Title: Centrosomal protein of 97 kDa (CEP97) in Homo sapiens (entries 1 to 182 of 365)

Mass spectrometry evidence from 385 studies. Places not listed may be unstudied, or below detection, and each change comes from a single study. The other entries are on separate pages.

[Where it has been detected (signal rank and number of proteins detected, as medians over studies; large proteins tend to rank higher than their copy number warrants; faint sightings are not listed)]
• MelJuSo cells  #650 of 6700 (1 study)
• COR-L24 cells  #1000 of 8500 (1 study)
• NCI-H929 cells  #1300 of 8500 (1 study)
• NCI-H292 cells  #1100 of 6000 (1 study)
• BJ-5ta cells  #1200 of 6400 (1 study)
• RC-K8 cells  #1300 of 7800 (1 study)
• skin-derived mast cells  #1100 of 4100 (1 study)
• NALM-6 cells  #1600 of 8100 (1 study)
• NCI-H660 cells  #1800 of 9500 (1 study)
• cultured breast cell line  #1600 of 6900 (1 study)
• iPSC-derived neural cells  #1900 of 8300 (1 study)
• ovarian clear cell carcinoma cells  #1700 of 6100 (1 study)
• foreskin fibroblasts  #1900 of 7200 (1 study)
• LM2 cells  #2000 of 7400 (1 study)
• iPSC-derived neuronal cells  #2000 of 7600 (1 study)
• D283 Med cells  #2400 of 9600 (1 study)
• SCaBER cells  #1900 of 5400 (1 study)
• Ewing sarcoma cells  #2300 of 7300 (1 study)
• fibroblasts (Homo sapiens with Murine respirovirus)  #2300 of 7300 (1 study)
• glioma stem cells  #2300 of 7000 (3 studies, 2300 to 4000)
• iPSC-derived dopaminergic neurons  #2700 of 8800 (1 study)
• embryoid bodies  #2500 of 7200 (1 study)
• NB1 cells  #2600 of 8300 (2 studies, 1400 to 3900)
• 1321N1 cells  #3100 of 11000 (1 study)
• KBM-7 cells  #2600 of 7500 (1 study)
• hTERT RPE-1 cells  #2700 of 7800 (2 studies, 1700 to 3600)
• Jurkat cells  #2500 of 6500 (13 studies, middle half 2200 to 3100)
• JJN-3 cells  #2800 of 8400 (1 study)
• TIG-3 cells  #2500 of 6700 (1 study)
• LNCaP AI cells  #2600 of 6700 (1 study)
• HFFF2 cells (Homo sapiens with Human betaherpesvirus 5)  #2600 of 6800 (1 study)
• prostate tumor orthograft (Homo sapiens with Mus musculus)  #1700 of 3000 (1 study)
• MM.1S cells  #2600 of 6900 (4 studies, 1700 to 3600)
• lymphoma cell lines  #3100 of 9100 (1 study)
• iPSC-derived midbrain progenitor cells  #2700 of 6700 (1 study)
• melanoma cells  #2900 of 7400 (1 study)
• MDA-MB-231-LM2 cells  #2500 of 5600 (1 study)
• 1BR3-hTERT cells  #2900 of 7400 (1 study)
• 22Rv1 cells  #2600 of 6000 (5 studies, 1900 to 3500)
• PC-3 cells  #2800 of 6900 (7 studies, 2300 to 4100)
• prostate cancer cells  #3200 of 8400 (2 studies, 2400 to 3900)
• GSC456 glioblastoma stem cells  #2900 of 7000 (1 study)
• KM12SM cells  #2900 of 6700 (1 study)
• fibroblasts (Homo sapiens with human cytomegalovirus)  #2800 of 6600 (1 study)
• RKO cells  #2800 of 6500 (6 studies, 1300 to 4000)
• neural progenitor cells  #2900 of 6700 (2 studies, 2600 to 3300)
• PeTa cells  #2200 of 3700 (1 study)
• frontal lobe  #2000 of 3000 (1 study)
• BT-20 cells  #3300 of 8100 (1 study)
• BE(2)-C cells  #3200 of 7400 (1 study)
• K029A cells  #3000 of 6600 (1 study)
• low-grade serous ovarian cancer cells  #2200 of 3400 (1 study)
• LX-2 cells  #3200 of 7300 (2 studies, 2700 to 3800)
• medulloblastoma tumor  #3400 of 8300 (1 study)
• OCI-Ly1 cells  #3400 of 7900 (1 study)
• embryonic stem cells  #3700 of 9300 (2 studies, 3600 to 3800)
• fibroblasts  #3300 of 7500 (2 studies, 2300 to 4300)
• OMM2.5 cells  #2200 of 3400 (1 study)
• Merkel cell carcinoma xenograft tumor (Homo sapiens with Mus musculus)  #4000 of 11000 (1 study)
• WaGa cells (Homo sapiens with Merkel cell polyomavirus)  #2500 of 4200 (1 study)
• DLD-1 cells  #3700 of 9300 (2 studies, 2100 to 5400)
• BT-549 cells  #3300 of 7200 (2 studies, 2900 to 3700)
• MOLT-4 cells  #3100 of 6100 (1 study)
• OVCAR-8 cells  #3200 of 6600 (1 study)
• KYSE-270 cells  #3600 of 8300 (1 study)
• MDA-MB-231 cells  #3100 of 6000 (18 studies, middle half 2100 to 3400)
• 2-cell embryo  #3100 of 6100 (1 study)
• MD55A3 cells  #3500 of 7700 (1 study)
• A549 cells (Homo sapiens with Simian adenovirus Y25 with Severe acute respiratory syndrome coronavirus 2)  #3200 of 6400 (1 study)
• Panc-1 cells  #3300 of 6800 (4 studies, 2200 to 3800)
• MEL202 R625G-DEG cells  #3600 of 7900 (1 study)
• Hs 578T cells  #3000 of 5600 (2 studies, 2300 to 3700)
• HEK293T cells (Homo sapiens with Severe acute respiratory syndrome coronavirus 2)  #2900 of 5200 (1 study)
• mesangial cells  #3400 of 6800 (1 study)
• AC16 cells  #3300 of 6500 (2 studies, 2800 to 3800)
• HLE-B3 cells  #2800 of 4600 (1 study)
• giant cell tumor of bone cells  #3400 of 7000 (1 study)
• HFF-1 cells  #3300 of 6500 (2 studies, 1000 to 5600)
• double-positive cells  #3100 of 5800 (1 study)
• A549-hACE2 cells (Homo sapiens with Severe acute respiratory syndrome coronavirus 2)  #3400 of 6700 (1 study)
• neurons  #3100 of 5800 (1 study)
• IMR-90 cells  #3600 of 7500 (1 study)
• HT-1080 cells  #3900 of 8500 (2 studies, 3300 to 4400)
• pluripotent stem cell-derived neurons  #2700 of 4100 (1 study)
• medulloblastoma  #3700 of 7700 (2 studies, 3400 to 4000)
• HAP1 cells  #3600 of 7200 (8 studies, middle half 3500 to 3900)
• mesenchymal stem cells  #3500 of 6900 (2 studies, 2100 to 4800)
• blood neutrophils  #2800 of 4500 (3 studies, 1800 to 3300)
• HCT-15 cells  #3200 of 5900 (2 studies)
• OCI-AML2 cells  #2800 of 4400 (2 studies, 1800 to 3900)
• HEK293T cells  #3600 of 7100 (21 studies, middle half 3100 to 4000)
• NBL-S cells  #2600 of 3900 (1 study)
• A549-hACE2 cells  #3500 of 6700 (1 study)
• WM239A cells  #3600 of 7200 (1 study)
• U2OS cells  #3700 of 7400 (9 studies, middle half 1900 to 4600)
• HFFF-TERT fibroblasts (Homo sapiens with human cytomegalovirus)  #3600 of 7300 (1 study)
• SK-MEL-28 cells  #4400 of 11000 (1 study)
• MKL-1 cells (Homo sapiens with Merkel cell polyomavirus)  #2700 of 3900 (1 study)
• SH-SY5Y cells  #3800 of 8000 (10 studies, middle half 2700 to 4200)
• iPSC-derived neurons  #3900 of 8100 (3 studies, 3100 to 4500)
• HFFF2 cells  #3500 of 6700 (1 study)
• Ramos cells  #3500 of 6600 (3 studies, 3100 to 3800)
• bladder cancer cell lines  #3000 of 4900 (1 study)
• cancer cell lines  #3700 of 7300 (1 study)
• induced neurons  #3800 of 7600 (3 studies, 2400 to 5300)
• luminal progenitor cells  #3300 of 5800 (1 study)
• K562 cells  #4000 of 8100 (5 studies, 2900 to 5900)
• Ewing sarcoma xenograft tumors (Homo sapiens with Mus musculus)  #3300 of 5600 (1 study)
• dermal fibroblasts  #3400 of 5900 (1 study)
• pancreatic stellate cells  #2900 of 4200 (1 study)
• Burkitt lymphoma tumor  #3100 of 4900 (1 study)
• kidney tubular epithelial cells  #4300 of 9200 (1 study)
• HCT116 cells  #3800 of 7400 (9 studies, middle half 3600 to 4600)
• SW1990 cells  #3700 of 7000 (1 study)
• A375 cells  #3500 of 6200 (7 studies, 3200 to 5600)
• urothelial cells (Homo sapiens with BK polyomavirus)  #3900 of 7500 (1 study)
• A549 cells  #3800 of 7400 (14 studies, middle half 3100 to 4200)
• iPSC-derived cardiomyocytes  #3600 of 6500 (3 studies, 3400 to 6300)
• SK-N-BE(2) cells  #3700 of 6800 (2 studies, 3400 to 4000)
• prefrontal cortex  #4200 of 8500 (1 study)
• BLM cells  #4000 of 7700 (1 study)
• neural stem cells  #4100 of 8400 (2 studies, 4100 to 4200)
• GAMG cells  #3800 of 7000 (2 studies, 3600 to 4000)
• SW620 cells  #3900 of 7300 (2 studies, 3000 to 4800)
• HEK293 cells  #3900 of 7200 (22 studies, middle half 2700 to 4600)
• urothelial cells  #4000 of 7500 (1 study)
• TT cells  #4100 of 8100 (1 study)
• lentoid bodies  #4300 of 8700 (1 study)
• HaCaT cells (Homo sapiens with Human alphaherpesvirus 1)  #3700 of 6600 (1 study)
• RPE-1 cells  #3100 of 4600 (1 study)
• HaCaT cells  #4300 of 8400 (3 studies, 3700 to 5200)
• MDA-MB-468 cells  #4400 of 8800 (2 studies, 4300 to 4400)
• vertebra bone marrow  #3400 of 5400 (1 study)
• U937 cells  #4000 of 7300 (1 study)
• hESC-derived organoids  #4000 of 7200 (1 study)
• OV81.2 cells  #4000 of 7200 (1 study)
• T24 cells  #4100 of 7700 (2 studies, 3900 to 4400)
• bone marrow mesenchymal stem cells  #4000 of 7100 (1 study)
• THP-1 cells  #3700 of 6100 (4 studies, 1800 to 4100)
• A549-ACE2 cells (Homo sapiens with Severe acute respiratory syndrome coronavirus 2)  #3600 of 5700 (2 studies, 3500 to 3700)
• LNCaP cells  #3800 of 6400 (4 studies, 2600 to 3900)
• SUM159PT cells  #3500 of 5600 (3 studies, 2100 to 3900)
• HCCLM3 cells  #3600 of 5800 (1 study)
• PNT1A cells  #3500 of 5300 (1 study)
• testis  #3600 of 5700 (1 study)
• MCF-7 cells  #4000 of 7000 (10 studies, middle half 3400 to 4400)
• DAOY cells  #4000 of 7000 (1 study)
• A549-ACE2 cells  #3700 of 5700 (2 studies, 3300 to 4000)
• T cells  #3500 of 5400 (1 study)
• H1299 cells  #4200 of 7500 (2 studies, 3900 to 4500)
• Flp-In 293 cells  #4300 of 7700 (1 study)
• ARPE-19 cells  #4400 of 8300 (1 study)
• AML cells  #3700 of 5700 (1 study)
• LS180 cells  #5100 of 11000 (1 study)
• A431 cells  #4400 of 7900 (1 study)
• SK-BR-3 cells  #3700 of 5600 (3 studies, 2000 to 3900)
• CA1 region of hippocampus  #3600 of 5300 (1 study)
• hippocampus  #3600 of 5300 (1 study)
• SaOS-2 cells  #4100 of 7000 (1 study)
• SK-N-BE(2) cells (Homo sapiens with Human alphaherpesvirus 3)  #3700 of 5600 (1 study)
• glioblastoma cells  #4200 of 7200 (3 studies, 3700 to 5600)
• MIA PaCa-2 cells  #4100 of 7000 (3 studies, 3500 to 5500)
• osteoblasts  #4200 of 7100 (1 study)
• cultured cancer cells  #4500 of 8300 (1 study)
• KCNR cells  #4700 of 8700 (1 study)
• cervical squamous cell carcinoma cells  #4000 of 6300 (1 study)
• differentiated neural progenitor cells  #3800 of 5900 (1 study)
• A375R cells  #3800 of 5600 (1 study)
• A2780 cells  #4400 of 7600 (2 studies, 4100 to 4700)
• cortical organoids  #3700 of 5400 (2 studies, 3300 to 4100)
• JeKo-1 cells  #3700 of 5500 (1 study)
• Panc 10.05 cells  #3700 of 5500 (1 study)
• SK-MEL-2 cells  #4500 of 8000 (1 study)
• NCI-H2030 cells  #4500 of 7900 (1 study)
• T47D cells  #4200 of 6900 (1 study)
• germinal vesicle oocytes  #3900 of 6000 (1 study)
• induced pluripotent stem cells  #4500 of 7900 (8 studies, middle half 4200 to 4800)
• white matter  #4200 of 6900 (1 study)
• A549 cells (Homo sapiens with Influenza A virus)  #4800 of 8800 (2 studies, 4700 to 4900)
• MRC-5 cells (Homo sapiens with Simian adenovirus Y25 with Severe acute respiratory syndrome coronavirus 2)  #4000 of 5900 (1 study)
• ML-2 cells  #3900 of 5800 (1 study)
• Flp-In T-REx 293 cells  #4700 of 8300 (1 study)